## Uncharacterized protein YJR154W (YJR154W) in Saccharomyces cerevisiae

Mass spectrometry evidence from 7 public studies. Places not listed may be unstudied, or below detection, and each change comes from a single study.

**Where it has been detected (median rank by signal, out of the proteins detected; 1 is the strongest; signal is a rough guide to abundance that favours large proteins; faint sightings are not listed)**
  colonies [no. 1100 of 2500 (1 study)]
  cultured cells [no. 2500 of 4000 (3 studies, 1500 to 2600)]

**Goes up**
  PMR1 deletion vs wild type, in Saccharomyces cerevisiae cells grown on synthetic minimal glucose medium for 24 h: 1.6x (n=3)

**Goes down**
  oleate vs glucose as carbon source, in whole cells of Saccharomyces cerevisiae strain BY4741: quantified only in glucose (n=4)

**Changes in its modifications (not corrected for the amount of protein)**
  S92 phosphorylation (P47181): 8 days of starvation vs exponential growth, both untreated, in Saccharomyces cerevisiae cells grown in SD medium: quantified only in day 8 untreated (n=3)